**Cer 16:1;O2/24:2**

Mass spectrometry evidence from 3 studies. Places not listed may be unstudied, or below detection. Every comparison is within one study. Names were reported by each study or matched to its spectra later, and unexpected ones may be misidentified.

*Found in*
• bone (Homo sapiens) | 1 study
• aortic valve (Homo sapiens) | 1 study
• liver (Mus musculus) | 1 study

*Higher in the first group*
• fibrotic vs mildly diseased section, in tricuspid aortic valve tissue from female patients with fibro-calcific aortic valve disease: 4.7-fold (n=6)
• calcific vs mildly diseased section, in tricuspid aortic valve tissue from female patients with fibro-calcific aortic valve disease: 8.9-fold (n=6)
• calcific vs mildly diseased section, in tricuspid aortic valve tissue from male patients with fibro-calcific aortic valve disease: 3.5-fold (n=8)
• calcific vs mildly diseased section, in bicuspid aortic valve tissue from female patients with fibro-calcific aortic valve disease: 15-fold (n=4)
• calcific vs mildly diseased section, in bicuspid aortic valve tissue from male patients with fibro-calcific aortic valve disease: 3.5-fold (n=4)